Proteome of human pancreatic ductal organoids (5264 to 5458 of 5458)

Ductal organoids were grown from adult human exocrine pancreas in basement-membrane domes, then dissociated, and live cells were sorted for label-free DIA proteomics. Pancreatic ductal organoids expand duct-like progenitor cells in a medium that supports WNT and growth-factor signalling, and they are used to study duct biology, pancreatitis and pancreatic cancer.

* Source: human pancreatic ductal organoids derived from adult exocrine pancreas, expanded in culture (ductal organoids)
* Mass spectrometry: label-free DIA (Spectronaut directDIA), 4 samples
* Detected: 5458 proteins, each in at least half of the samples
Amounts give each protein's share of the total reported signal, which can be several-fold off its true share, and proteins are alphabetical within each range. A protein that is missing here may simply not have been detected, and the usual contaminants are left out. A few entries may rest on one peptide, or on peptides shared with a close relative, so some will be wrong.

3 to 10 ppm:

| gene name | name |
| --- | --- |
| ACOT2 | Acyl-coenzyme A thioesterase 2, mitochondrial |
| AKAP10 | A-kinase anchor protein 10, mitochondrial |
| ARFRP1 | ADP-ribosylation factor-related protein 1 |
| B3GNT2 | N-acetyllactosaminide beta-1,3-N-acetylglucosaminyltransferase 2 |
| BCO1 | Beta,beta-carotene 15,15'-dioxygenase |
| C2CD2L | Phospholipid transfer protein C2CD2L |
| CADPS2 | Calcium-dependent secretion activator 2 |
| CAMK1 | Calcium/calmodulin-dependent protein kinase type 1 |
| CAV2 | Caveolin-2 |
| CCDC90B | Coiled-coil domain-containing protein 90B, mitochondrial |
| CIC | Protein capicua homolog |
| COBL | Protein cordon-bleu |
| CPM | Carboxypeptidase M |
| CRIP2 | Cysteine-rich protein 2 |
| CTSL | Procathepsin L |
| DLGAP5 | Disks large-associated protein 5 |
| DNAJC21 | DnaJ homolog subfamily C member 21 |
| DUSP12 | Dual specificity protein phosphatase 12 |
| ELP5 | Elongator complex protein 5 |
| ESF1 | ESF1 homolog |
| FADS1 | Acyl-CoA (8-3)-desaturase |
| FAM174B | Membrane protein FAM174B |
| GGT7 | Glutathione hydrolase 7 |
| GINS1 | DNA replication complex GINS protein PSF1 |
| GTF2E2 | Transcription initiation factor IIE subunit beta |
| HDAC3 | Histone deacetylase 3 |
| HELZ2 | 3'-5' exoribonuclease HELZ2 |
| HNF1B | Hepatocyte nuclear factor 1-beta |
| IFT20 | Intraflagellar transport protein 20 homolog |
| IFT27 | Intraflagellar transport protein 27 homolog |
| IPO11 | Importin-11 |
| KCTD12 | BTB/POZ domain-containing protein KCTD12 |
| KDM4B | Lysine-specific demethylase 4B |
| MARF1 | Meiosis regulator and mRNA stability factor 1 |
| MCMBP | Mini-chromosome maintenance complex-binding protein |
| METTL16 | RNA N(6)-adenosine-methyltransferase METTL16 |
| NELL1 | Protein kinase C-binding protein NELL1 |
| NSMAF | Protein FAN |
| ORMDL2 | ORM1-like protein 2 |
| PAPPA2 | Pappalysin-2 |
| PEDS1 | Plasmanylethanolamine desaturase 1 |
| PFKFB3 | 6-phosphofructo-2-kinase/fructose-2,6-bisphosphatase 3 |
| PHYHD1 | Phytanoyl-CoA dioxygenase domain-containing protein 1 |
| POLB | DNA polymerase beta |
| POLR1F | DNA-directed RNA polymerase I subunit RPA43 |
| PXMP2 | Peroxisomal membrane protein 2 |
| RING1 | E3 ubiquitin-protein ligase RING1 |
| RPUSD3 | Mitochondrial mRNA pseudouridine synthase RPUSD3 |
| RRM2 | Ribonucleoside-diphosphate reductase subunit M2 |
| SAP30L | Histone deacetylase complex subunit SAP30L |
| SDHAF4 | Succinate dehydrogenase assembly factor 4, mitochondrial |
| SH3TC1 | SH3 domain and tetratricopeptide repeat-containing protein 1 |
| SMG8 | Nonsense-mediated mRNA decay factor SMG8 |
| SNRNP35 | U11/U12 small nuclear ribonucleoprotein 35 kDa protein |
| TAB2 | TGF-beta-activated kinase 1 and MAP3K7-binding protein 2 |
| TBC1D13 | TBC1 domain family member 13 |
| THADA | tRNA (32-2'-O)-methyltransferase regulator THADA |
| TMEM208 | Transmembrane protein 208 |
| TMEM39A | Transmembrane protein 39A |
| TRMT61A | tRNA (adenine(58)-N(1))-methyltransferase catalytic subunit TRMT61A |
| TTI1 | TELO2-interacting protein 1 homolog |
| TTK | Dual specificity protein kinase TTK |
| URB1 | Nucleolar pre-ribosomal-associated protein 1 |
| VPS39 | Vam6/Vps39-like protein |
| WDHD1 | WD repeat and HMG-box DNA-binding protein 1 |
| WDR62 | WD repeat-containing protein 62 |
| ZC3HAV1L | Zinc finger CCCH-type antiviral protein 1-like |

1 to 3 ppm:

| gene | name |
| --- | --- |
| ACTR3B | Actin-related protein 3B |
| ADCY6 | Adenylate cyclase type 6 |
| ALDH1L1 | Cytosolic 10-formyltetrahydrofolate dehydrogenase |
| AOX1 | Aldehyde oxidase |
| AP5B1 | AP-5 complex subunit beta-1 |
| BOD1L1 | Biorientation of chromosomes in cell division protein 1-like 1 |
| C19orf53 | Leydig cell tumor 10 kDa protein homolog |
| CCNH | Cyclin-H |
| CEP20 | Centrosomal protein 20 |
| CEP250 | Centrosome-associated protein CEP250 |
| CNOT4 | CCR4-NOT transcription complex subunit 4 |
| DAB2IP | Disabled homolog 2-interacting protein |
| DDX51 | ATP-dependent RNA helicase DDX51 |
| DGKQ | Diacylglycerol kinase theta |
| DNAAF2 | Protein kintoun |
| DNAJB4 | DnaJ homolog subfamily B member 4 |
| DOCK9 | Dedicator of cytokinesis protein 9 |
| EAPP | E2F-associated phosphoprotein |
| ECT2 | Protein ECT2 |
| EIF1B | Eukaryotic translation initiation factor 1b |
| ENPP5 | Ectonucleotide pyrophosphatase/phosphodiesterase family member 5 |
| FAM13A | Protein FAM13A |
| FAM185A | Protein FAM185A |
| GSDMB | Gasdermin-B |
| GTPBP8 | GTP-binding protein 8 |
| HLCS | Biotin--protein ligase |
| HSPG2 | Basement membrane-specific heparan sulfate proteoglycan core protein |
| INTS12 | Integrator complex subunit 12 |
| IPO8 | Importin-8 |
| KIN | DNA/RNA-binding protein KIN17 |
| LCMT1 | Leucine carboxyl methyltransferase 1 |
| LRCH3 | DISP complex protein LRCH3 |
| LRG1 | Leucine-rich alpha-2-glycoprotein |
| MFSD9 | Major facilitator superfamily domain-containing protein 9 |
| MIF4GD | MIF4G domain-containing protein |
| NME2P1 | Putative nucleoside diphosphate kinase |
| OBSCN | Obscurin |
| OGFOD1 | Prolyl 3-hydroxylase OGFOD1 |
| OMA1 | Metalloendopeptidase OMA1, mitochondrial |
| PCNT | Pericentrin |
| PDCD2L | Programmed cell death protein 2-like |
| PHRF1 | PHD and RING finger domain-containing protein 1 |
| POLR1A | DNA-directed RNA polymerase I subunit RPA1 |
| POLRMT | DNA-directed RNA polymerase, mitochondrial |
| PRCP | Lysosomal Pro-X carboxypeptidase |
| PREPL | Prolyl endopeptidase-like |
| PRRC2B | Protein PRRC2B |
| QKI | KH domain-containing RNA-binding protein QKI |
| RACGAP1 | Rac GTPase-activating protein 1 |
| RASEF | Ras and EF-hand domain-containing protein |
| RNASE4 | Ribonuclease 4 |
| RNF14 | E3 ubiquitin-protein ligase RNF14 |
| RPL26L1 | Ribosomal protein uL24-like |
| SELENOW | Selenoprotein W |
| SEPTIN6 | Septin-6 |
| SERAC1 | Protein SERAC1 |
| SHROOM2 | Protein Shroom2 |
| SMC6 | Structural maintenance of chromosomes protein 6 |
| SMYD5 | Protein-lysine N-trimethyltransferase SMYD5 |
| SNX24 | Sorting nexin-24 |
| SP3 | Transcription factor Sp3 |
| SPC24 | Kinetochore protein Spc24 |
| STK4 | Serine/threonine-protein kinase 4 |
| TCAF2 | TRPM8 channel-associated factor 2 |
| THAP11 | THAP domain-containing protein 11 |
| TLCD1 | TLC domain-containing protein 1 |
| TMEM38A | Trimeric intracellular cation channel type A |
| TMEM63B | Mechanosensitive cation channel TMEM63B |
| TNFAIP1 | BTB/POZ domain-containing adapter for CUL3-mediated RhoA degradation protein 2 |
| TNRC6B | Trinucleotide repeat-containing gene 6B protein |
| TNS1 | Tensin-1 |
| TP53BP2 | Apoptosis-stimulating of p53 protein 2 |
| TRIO | Triple functional domain protein |
| TRPV4 | Transient receptor potential cation channel subfamily V member 4 |
| TSC1 | Hamartin |
| TSC2 | Tuberin |
| TSPYL5 | Testis-specific Y-encoded-like protein 5 |
| TSR2 | Pre-rRNA-processing protein TSR2 homolog |
| TSSC4 | U5 small nuclear ribonucleoprotein TSSC4 |
| UBR2 | E3 ubiquitin-protein ligase UBR2 |
| URGCP | Up-regulator of cell proliferation |
| USP46 | Ubiquitin carboxyl-terminal hydrolase 46 |
| VMA12 | Vacuolar ATPase assembly protein VMA12 |
| WDR46 | WD repeat-containing protein 46 |
| ZDHHC21 | Palmitoyltransferase ZDHHC21 |
| ZNF468 | Zinc finger protein 468 |
| ZNF787 | Zinc finger protein 787 |
| ZWINT | Outer kinetochore KNL1 complex subunit ZWINT |

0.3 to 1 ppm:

| gene | protein |
| --- | --- |
| A1CF | APOBEC1 complementation factor |
| ACTR5 | Actin-related protein 5 |
| ADGRG1 | Adhesion G-protein coupled receptor G1 |
| ADISSP | Adipose-secreted signaling protein |
| CFB | Complement factor B |
| DENND10 | DENN domain-containing protein 10 |
| EIF4EBP2 | Eukaryotic translation initiation factor 4E-binding protein 2 |
| FANCI | Fanconi anemia group I protein |
| FOXJ3 | Forkhead box protein J3 |
| GSTT2B | Glutathione S-transferase theta-2B |
| HMGCS2 | Hydroxymethylglutaryl-CoA synthase, mitochondrial |
| IRAK1 | Interleukin-1 receptor-associated kinase 1 |
| KANK2 | KN motif and ankyrin repeat domain-containing protein 2 |
| MED31 | Mediator of RNA polymerase II transcription subunit 31 |
| PIAS1 | E3 SUMO-protein ligase PIAS1 |
| PRKAR2B | cAMP-dependent protein kinase type II-beta regulatory subunit |
| PRODH | Proline dehydrogenase 1, mitochondrial |
| RNF181 | E3 ubiquitin-protein ligase RNF181 |
| RSAD1 | Radical S-adenosyl methionine domain-containing protein 1, mitochondrial |
| RUFY2 | RUN and FYVE domain-containing protein 2 |
| SEPSECS | O-phosphoseryl-tRNA(Sec) selenium transferase |
| SGK2 | Serine/threonine-protein kinase Sgk2 |
| SRA1 | Steroid receptor RNA activator 1 |
| TBCK | TBC domain-containing protein kinase-like protein |
| TCEAL4 | Transcription elongation factor A protein-like 4 |

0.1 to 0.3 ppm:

| gene name | protein name |
| --- | --- |
| DHDDS | Dehydrodolichyl diphosphate synthase complex subunit DHDDS |
| EIF4E3 | Eukaryotic translation initiation factor 4E type 3 |
| ELF3 | ETS-related transcription factor Elf-3 |
| STK25 | Serine/threonine-protein kinase 25 |
| WBP4 | WW domain-binding protein 4 |

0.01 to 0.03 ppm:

| symbol | description |
| --- | --- |
| KDM2A | Lysine-specific demethylase 2A |

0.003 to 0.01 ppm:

| gene name | description |
| --- | --- |
| DTNBP1 | Dysbindin |
| GPATCH8 | G patch domain-containing protein 8 |
| GTPBP3 | 5-taurinomethyluridine-[tRNA] synthase subunit GTPB3, mitochondrial |
| MED13 | Mediator of RNA polymerase II transcription subunit 13 |
| PPWD1 | Peptidylprolyl isomerase domain and WD repeat-containing protein 1 |
| RIF1 | Telomere-associated protein RIF1 |
| SERPINA2 | Alpha-1-antitrypsin-related protein |
| UBE2E2 | Ubiquitin-conjugating enzyme E2 E2 |

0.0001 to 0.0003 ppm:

| symbol | description |
| --- | --- |
| CHD3 | Chromodomain-helicase-DNA-binding protein 3 |